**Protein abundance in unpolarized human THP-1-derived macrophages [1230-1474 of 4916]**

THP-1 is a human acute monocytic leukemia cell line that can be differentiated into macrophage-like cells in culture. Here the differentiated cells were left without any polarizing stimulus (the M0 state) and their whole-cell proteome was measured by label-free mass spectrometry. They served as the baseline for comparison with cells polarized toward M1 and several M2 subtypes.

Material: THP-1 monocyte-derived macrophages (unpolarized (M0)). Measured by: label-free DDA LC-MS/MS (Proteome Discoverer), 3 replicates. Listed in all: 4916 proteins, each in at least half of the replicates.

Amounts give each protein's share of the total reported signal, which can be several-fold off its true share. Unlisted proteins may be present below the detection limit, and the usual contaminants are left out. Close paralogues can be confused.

| rank | gene name | name | amount (ppm) |
| --- | --- | --- | --- |
| 1230 | ARHGAP4 | Rho GTPase-activating protein 4 | 110 |
| 1231 | SNU13 | NHP2-like protein 1 | 110 |
| 1232 | SMC2 | Structural maintenance of chromosomes protein 2 | 110 |
| 1233 | PDAP1 | 28 kDa heat- and acid-stable phosphoprotein | 110 |
| 1234 | NDUFS3 | NADH dehydrogenase [ubiquinone] iron-sulfur protein 3, mitochondrial | 110 |
| 1235 | MRTO4 | mRNA turnover protein 4 homolog | 110 |
| 1236 | CARS1 | Cysteine--tRNA ligase, cytoplasmic | 110 |
| 1237 | GALK1 | Galactokinase | 110 |
| 1238 | AP2A2 | AP-2 complex subunit alpha-2 | 110 |
| 1239 | GLG1 | Golgi apparatus protein 1 | 110 |
| 1240 | STAT3 | Signal transducer and activator of transcription 3 | 110 |
| 1241 | GNG5 | Guanine nucleotide-binding protein G(I)/G(S)/G(O) subunit gamma-5 | 110 |
| 1242 | IDH3B | Isocitrate dehydrogenase [NAD] subunit beta, mitochondrial | 110 |
| 1243 | BAG3 | BAG family molecular chaperone regulator 3 | 110 |
| 1244 | AK1 | Adenylate kinase isoenzyme 1 | 110 |
| 1245 | KLC1 | Kinesin light chain 1 | 110 |
| 1246 | ECPAS | Proteasome adapter and scaffold protein ECM29 | 110 |
| 1247 | SEC23IP | SEC23-interacting protein | 110 |
| 1248 | POLR2B | DNA-directed RNA polymerase II subunit RPB2 | 110 |
| 1249 | P4HA1 | Prolyl 4-hydroxylase subunit alpha-1 | 110 |
| 1250 | SSR4 | Translocon-associated protein subunit delta | 110 |
| 1251 | PRRC2C | Protein PRRC2C | 110 |
| 1252 | CSNK2B | Casein kinase II subunit beta | 110 |
| 1253 | NDRG1 | Protein NDRG1 | 110 |
| 1254 | UBQLN1 | Ubiquilin-1 | 110 |
| 1255 | CAPZA2 | F-actin-capping protein subunit alpha-2 | 110 |
| 1256 | TIPRL | TIP41-like protein | 110 |
| 1257 | OSGEP | tRNA N6-adenosine threonylcarbamoyltransferase | 110 |
| 1258 | MRPL47 | Large ribosomal subunit protein uL29m | 110 |
| 1259 | POLR2E | DNA-directed RNA polymerases I, II, and III subunit RPABC1 | 110 |
| 1260 | CUL4B | Cullin-4B | 110 |
| 1261 | PRPF6 | Pre-mRNA-processing factor 6 | 110 |
| 1262 | ITPR1 | Inositol 1,4,5-trisphosphate-gated calcium channel ITPR1 | 110 |
| 1263 | FAM120A | Constitutive coactivator of PPAR-gamma-like protein 1 | 110 |
| 1264 | COPZ1 | Coatomer subunit zeta-1 | 110 |
| 1265 | DNMT1 | DNA (cytosine-5)-methyltransferase 1 | 110 |
| 1266 | TM9SF4 | Transmembrane 9 superfamily member 4 | 110 |
| 1267 | PDCD6 | Programmed cell death protein 6 | 110 |
| 1268 | DARS2 | Aspartate--tRNA ligase, mitochondrial | 110 |
| 1269 | PAFAH1B1 | Platelet-activating factor acetylhydrolase IB subunit beta | 110 |
| 1270 | DPP9 | Dipeptidyl peptidase 9 | 110 |
| 1271 | SH3KBP1 | SH3 domain-containing kinase-binding protein 1 | 110 |
| 1272 | SEC13 | Protein SEC13 homolog | 110 |
| 1273 | KPNA4 | Importin subunit alpha-3 | 110 |
| 1274 | PTPA | Serine/threonine-protein phosphatase 2A activator | 110 |
| 1275 | SORD | Sorbitol dehydrogenase | 110 |
| 1276 | GNPDA1 | Glucosamine-6-phosphate deaminase 1 | 110 |
| 1277 | SEC24D | Protein transport protein Sec24D | 110 |
| 1278 | RAC1 | Ras-related C3 botulinum toxin substrate 1 | 110 |
| 1279 | SRI | Sorcin | 110 |
| 1280 | AKAP8 | A-kinase anchor protein 8 | 110 |
| 1281 | TMEM43 | Transmembrane protein 43 | 110 |
| 1282 | NDUFS2 | NADH dehydrogenase [ubiquinone] iron-sulfur protein 2, mitochondrial | 110 |
| 1283 | AP1M1 | AP-1 complex subunit mu-1 | 110 |
| 1284 | RSU1 | Ras suppressor protein 1 | 110 |
| 1285 | U2SURP | U2 snRNP-associated SURP motif-containing protein | 100 |
| 1286 | PSME3 | Proteasome activator complex subunit 3 | 100 |
| 1287 | SART1 | U4/U6.U5 tri-snRNP-associated protein 1 | 100 |
| 1288 | FAH | Fumarylacetoacetase | 100 |
| 1289 | WDR5 | WD repeat-containing protein 5 | 100 |
| 1290 | ICAM1 | Intercellular adhesion molecule 1 | 100 |
| 1291 | WASF2 | Actin-binding protein WASF2 | 100 |
| 1292 | YTHDF3 | YTH domain-containing family protein 3 | 100 |
| 1293 | PSMB3 | Proteasome subunit beta type-3 | 100 |
| 1294 | SH3GL1 | Endophilin-A2 | 100 |
| 1295 | H1-10 | Histone H1.10 | 100 |
| 1296 | EIF1AY | Eukaryotic translation initiation factor 1A, Y-chromosomal | 100 |
| 1297 | SRP9 | Signal recognition particle 9 kDa protein | 100 |
| 1298 | LIPA | Lysosomal acid lipase/cholesteryl ester hydrolase | 100 |
| 1299 | PTPN1 | Tyrosine-protein phosphatase non-receptor type 1 | 100 |
| 1300 | MARS1 | Methionine--tRNA ligase, cytoplasmic | 100 |
| 1301 | PTPN11 | Tyrosine-protein phosphatase non-receptor type 11 | 100 |
| 1302 | TAOK3 | Serine/threonine-protein kinase TAO3 | 100 |
| 1303 | MAT2B | Methionine adenosyltransferase 2 subunit beta | 100 |
| 1304 | SCAMP3 | Secretory carrier-associated membrane protein 3 | 100 |
| 1305 | CASP1 | Caspase-1 | 100 |
| 1306 | EDF1 | Endothelial differentiation-related factor 1 | 100 |
| 1307 | PGRMC2 | Membrane-associated progesterone receptor component 2 | 100 |
| 1308 | UFL1 | E3 UFM1-protein ligase 1 | 100 |
| 1309 | SLC1A5 | Neutral amino acid transporter B(0) | 100 |
| 1310 | EIF4G3 | Eukaryotic translation initiation factor 4 gamma 3 | 100 |
| 1311 | EGFL7 | Epidermal growth factor-like protein 7 | 100 |
| 1312 | BRIX1 | Ribosome biogenesis protein BRX1 homolog | 100 |
| 1313 | NAT10 | RNA cytidine acetyltransferase | 100 |
| 1314 | DCTN1 | Dynactin subunit 1 | 100 |
| 1315 | SCAF4 | SR-related and CTD-associated factor 4 | 100 |
| 1316 | HACD3 | Very-long-chain (3R)-3-hydroxyacyl-CoA dehydratase 3 | 100 |
| 1317 | DYNC1LI1 | Cytoplasmic dynein 1 light intermediate chain 1 | 100 |
| 1318 | TMEM33 | Transmembrane protein 33 | 100 |
| 1319 | MYO1G | Unconventional myosin-Ig | 100 |
| 1320 | TNFAIP2 | Tumor necrosis factor alpha-induced protein 2 | 100 |
| 1321 | CMAS | N-acylneuraminate cytidylyltransferase | 100 |
| 1322 | CSNK2A1 | Casein kinase II subunit alpha | 100 |
| 1323 | PMPCB | Mitochondrial-processing peptidase subunit beta | 100 |
| 1324 | HAT1 | Histone acetyltransferase type B catalytic subunit | 100 |
| 1325 | RAB3GAP1 | Rab3 GTPase-activating protein catalytic subunit | 100 |
| 1326 | BTK | Tyrosine-protein kinase BTK | 99 |
| 1327 | BID | BH3-interacting domain death agonist | 99 |
| 1328 | ALDH18A1 | Delta-1-pyrroline-5-carboxylate synthase | 99 |
| 1329 | NIPSNAP2 | Protein NipSnap homolog 2 | 99 |
| 1330 | CTSA | Lysosomal protective protein | 99 |
| 1331 | TMCO1 | Calcium load-activated calcium channel | 98 |
| 1332 | NUP98 | Nuclear pore complex protein Nup98-Nup96 | 98 |
| 1333 | CKAP4 | Cytoskeleton-associated protein 4 | 98 |
| 1334 | UBQLN4 | Ubiquilin-4 | 98 |
| 1335 | PDS5A | Sister chromatid cohesion protein PDS5 homolog A | 98 |
| 1336 | PKN1 | Serine/threonine-protein kinase N1 | 98 |
| 1337 | PMVK | Phosphomevalonate kinase | 98 |
| 1338 | CTBP1 | C-terminal-binding protein 1 | 98 |
| 1339 | ATP5MF | ATP synthase F(0) complex subunit f, mitochondrial | 97 |
| 1340 | BTF3L4 | Transcription factor BTF3 homolog 4 | 97 |
| 1341 | ADSL | Adenylosuccinate lyase | 97 |
| 1342 | CSTF2 | Cleavage stimulation factor subunit 2 | 97 |
| 1343 | NUP155 | Nuclear pore complex protein Nup155 | 97 |
| 1344 | TOMM70 | Mitochondrial import receptor subunit TOM70 | 96 |
| 1345 | RP2 | Protein XRP2 | 96 |
| 1346 | XPO5 | Exportin-5 | 96 |
| 1347 | SERPINB10 | Serpin B10 | 96 |
| 1348 | SRSF5 | Serine/arginine-rich splicing factor 5 | 96 |
| 1349 | FAF1 | FAS-associated factor 1 | 96 |
| 1350 | STXBP3 | Syntaxin-binding protein 3 | 96 |
| 1351 | ADPGK | ADP-dependent glucokinase | 95 |
| 1352 | TRIM21 | E3 ubiquitin-protein ligase TRIM21 | 95 |
| 1353 | UNC45A | Protein unc-45 homolog A | 95 |
| 1354 | DNAJB1 | DnaJ homolog subfamily B member 1 | 95 |
| 1355 | PRPF40A | Pre-mRNA-processing factor 40 homolog A | 95 |
| 1356 | LSM6 | U6 snRNA-associated Sm-like protein LSm6 | 95 |
| 1357 | PSMB9 | Proteasome subunit beta type-9 | 94 |
| 1358 | UQCRB | Cytochrome b-c1 complex subunit 7 | 94 |
| 1359 | CHID1 | Chitinase domain-containing protein 1 | 94 |
| 1360 | GFUS | GDP-L-fucose synthase | 94 |
| 1361 | IRGQ | Immunity-related GTPase family Q protein | 94 |
| 1362 | PLEKHO2 | Pleckstrin homology domain-containing family O member 2 | 94 |
| 1363 | SNW1 | SNW domain-containing protein 1 | 94 |
| 1364 | ELMO2 | Engulfment and cell motility protein 2 | 94 |
| 1365 | PICALM | Phosphatidylinositol-binding clathrin assembly protein | 94 |
| 1366 | AP1B1 | AP-1 complex subunit beta-1 | 94 |
| 1367 | PCYT1A | Choline-phosphate cytidylyltransferase A | 94 |
| 1368 | MTHFD1L | Monofunctional C1-tetrahydrofolate synthase, mitochondrial | 94 |
| 1369 | SFXN1 | Sideroflexin-1 | 93 |
| 1370 | MBNL1 | Muscleblind-like protein 1 | 93 |
| 1371 | NDUFV1 | NADH dehydrogenase [ubiquinone] flavoprotein 1, mitochondrial | 93 |
| 1372 | OSBP | Oxysterol-binding protein 1 | 93 |
| 1373 | ACOT1 | Acyl-coenzyme A thioesterase 1 | 93 |
| 1374 | STT3B | Dolichyl-diphosphooligosaccharide--protein glycosyltransferase subunit STT3B | 93 |
| 1375 | SDHB | Succinate dehydrogenase [ubiquinone] iron-sulfur subunit, mitochondrial | 93 |
| 1376 | LETM1 | Mitochondrial proton/calcium exchanger protein | 93 |
| 1377 | ATP6V1G1 | V-type proton ATPase subunit G 1 | 92 |
| 1378 | ACTR1B | Beta-centractin | 92 |
| 1379 | LPP | Lipoma-preferred partner | 92 |
| 1380 | TMOD3 | Tropomodulin-3 | 92 |
| 1381 | GLRX3 | Glutaredoxin-3 | 92 |
| 1382 | CTSB | Cathepsin B | 92 |
| 1383 | TOMM22 | Mitochondrial import receptor subunit TOM22 homolog | 91 |
| 1384 | PDXDC1 | Pyridoxal-dependent decarboxylase domain-containing protein 1 | 91 |
| 1385 | NT5DC1 | 5'-nucleotidase domain-containing protein 1 | 91 |
| 1386 | NAE1 | NEDD8-activating enzyme E1 regulatory subunit | 91 |
| 1387 | LSS | Lanosterol synthase | 91 |
| 1388 | SAFB | Scaffold attachment factor B1 | 91 |
| 1389 | TRMT10C | tRNA methyltransferase 10 homolog C | 91 |
| 1390 | STK4 | Serine/threonine-protein kinase 4 | 91 |
| 1391 | GGCT | Gamma-glutamylcyclotransferase | 91 |
| 1392 | NMT1 | Glycylpeptide N-tetradecanoyltransferase 1 | 91 |
| 1393 | GDI1 | Rab GDP dissociation inhibitor alpha | 90 |
| 1394 | NDUFB10 | NADH dehydrogenase [ubiquinone] 1 beta subcomplex subunit 10 | 90 |
| 1395 | NEK9 | Serine/threonine-protein kinase Nek9 | 90 |
| 1396 | PIP4K2A | Phosphatidylinositol 5-phosphate 4-kinase type-2 alpha | 90 |
| 1397 | TFRC | Transferrin receptor protein 1 | 90 |
| 1398 | SRSF10 | Serine/arginine-rich splicing factor 10 | 90 |
| 1399 | RTRAF | RNA transcription, translation and transport factor protein | 90 |
| 1400 | PPP5C | Serine/threonine-protein phosphatase 5 | 90 |
| 1401 | TSG101 | Tumor susceptibility gene 101 protein | 90 |
| 1402 | COPS2 | COP9 signalosome complex subunit 2 | 90 |
| 1403 | UBA7 | Ubiquitin-like modifier-activating enzyme 7 | 90 |
| 1404 | STX12 | Syntaxin-12 | 90 |
| 1405 | TMX3 | Protein disulfide-isomerase TMX3 | 89 |
| 1406 | PTER | N-acetyltaurine hydrolase | 89 |
| 1407 | ASAH1 | Acid ceramidase | 89 |
| 1408 | OCIAD1 | OCIA domain-containing protein 1 | 89 |
| 1409 | PAFAH1B3 | Platelet-activating factor acetylhydrolase IB subunit alpha1 | 89 |
| 1410 | RAB6A | Ras-related protein Rab-6A | 89 |
| 1411 | MTHFD2 | Bifunctional methylenetetrahydrofolate dehydrogenase/cyclohydrolase, mitochondrial | 89 |
| 1412 | NAA50 | N-alpha-acetyltransferase 50 | 89 |
| 1413 | UAP1L1 | UDP-N-acetylhexosamine pyrophosphorylase-like protein 1 | 89 |
| 1414 | MEF2D | Myocyte-specific enhancer factor 2D | 89 |
| 1415 | WDR77 | Methylosome protein WDR77 | 88 |
| 1416 | ERO1A | ERO1-like protein alpha | 88 |
| 1417 | WDR12 | Ribosome biogenesis protein WDR12 | 88 |
| 1418 | SDCBP | Syntenin-1 | 88 |
| 1419 | PTGS1 | Prostaglandin G/H synthase 1 | 88 |
| 1420 | SRGAP2 | SLIT-ROBO Rho GTPase-activating protein 2 | 88 |
| 1421 | TMX2 | Thioredoxin-related transmembrane protein 2 | 88 |
| 1422 | FKBP3 | Peptidyl-prolyl cis-trans isomerase FKBP3 | 88 |
| 1423 | RRS1 | Ribosome biogenesis regulatory protein homolog | 88 |
| 1424 | LCP2 | Lymphocyte cytosolic protein 2 | 88 |
| 1425 | SF3B6 | Splicing factor 3B subunit 6 | 88 |
| 1426 | SIRPA | Tyrosine-protein phosphatase non-receptor type substrate 1 | 87 |
| 1427 | HNRNPH2 | Heterogeneous nuclear ribonucleoprotein H2 | 87 |
| 1428 | TBCB | Tubulin-folding cofactor B | 87 |
| 1429 | SLC30A1 | Proton-coupled zinc antiporter SLC30A1 | 87 |
| 1430 | ACY1 | Aminoacylase-1 | 87 |
| 1431 | NUCB1 | Nucleobindin-1 | 87 |
| 1432 | RAB8A | Ras-related protein Rab-8A | 87 |
| 1433 | TSN | Translin | 87 |
| 1434 | NDUFA4 | Cytochrome c oxidase subunit NDUFA4 | 87 |
| 1435 | PPID | Peptidyl-prolyl cis-trans isomerase D | 86 |
| 1436 | MCTS1 | Malignant T-cell-amplified sequence 1 | 86 |
| 1437 | CYB5B | Cytochrome b5 type B | 86 |
| 1438 | RTN3 | Reticulon-3 | 86 |
| 1439 | SUGT1 | Protein SGT1 homolog | 86 |
| 1440 | SWAP70 | Switch-associated protein 70 | 86 |
| 1441 | PPP6R3 | Serine/threonine-protein phosphatase 6 regulatory subunit 3 | 86 |
| 1442 | VCPIP1 | Deubiquitinating protein VCPIP1 | 86 |
| 1443 | CRTAP | Cartilage-associated protein | 85 |
| 1444 | PHPT1 | 14 kDa phosphohistidine phosphatase | 85 |
| 1445 | ATG3 | Ubiquitin-like-conjugating enzyme ATG3 | 85 |
| 1446 | TIMM44 | Mitochondrial import inner membrane translocase subunit TIM44 | 85 |
| 1447 | TES | Testin | 85 |
| 1448 | OGFR | Opioid growth factor receptor | 85 |
| 1449 | TATDN1 | Deoxyribonuclease TATDN1 | 85 |
| 1450 | PYM1 | Partner of Y14 and mago | 84 |
| 1451 | NOLC1 | Nucleolar and coiled-body phosphoprotein 1 | 84 |
| 1452 | NOP9 | Nucleolar protein 9 | 84 |
| 1453 | BAX | Apoptosis regulator BAX | 84 |
| 1454 | NCBP1 | Nuclear cap-binding protein subunit 1 | 84 |
| 1455 | POP1 | Ribonucleases P/MRP protein subunit POP1 | 84 |
| 1456 | WAS | Actin nucleation-promoting factor WAS | 84 |
| 1457 | DSTN | Destrin | 84 |
| 1458 | DRG1 | Developmentally-regulated GTP-binding protein 1 | 84 |
| 1459 | VPS36 | Vacuolar protein-sorting-associated protein 36 | 84 |
| 1460 | OAT | Ornithine aminotransferase, mitochondrial | 84 |
| 1461 | HSD17B11 | Estradiol 17-beta-dehydrogenase 11 | 84 |
| 1462 | BROX | BRO1 domain-containing protein BROX | 84 |
| 1463 | ALDH1L2 | Mitochondrial 10-formyltetrahydrofolate dehydrogenase | 83 |
| 1464 | TBK1 | Serine/threonine-protein kinase TBK1 | 83 |
| 1465 | TXNDC5 | Thioredoxin domain-containing protein 5 | 83 |
| 1466 | PPP2R5D | Serine/threonine-protein phosphatase 2A 56 kDa regulatory subunit delta isoform | 83 |
| 1467 | ACP1 | Low molecular weight phosphotyrosine protein phosphatase | 83 |
| 1468 | LRRC8C | Volume-regulated anion channel subunit LRRC8C | 83 |
| 1469 | SLC2A5 | Solute carrier family 2, facilitated glucose transporter member 5 | 83 |
| 1470 | ATG5 | Autophagy protein 5 | 83 |
| 1471 | HEBP2 | Heme-binding protein 2 | 82 |
| 1472 | ACO1 | Cytoplasmic aconitate hydratase | 82 |
| 1473 | ARPC1A | Actin-related protein 2/3 complex subunit 1A | 82 |
| 1474 | PSIP1 | PC4 and SFRS1-interacting protein | 82 |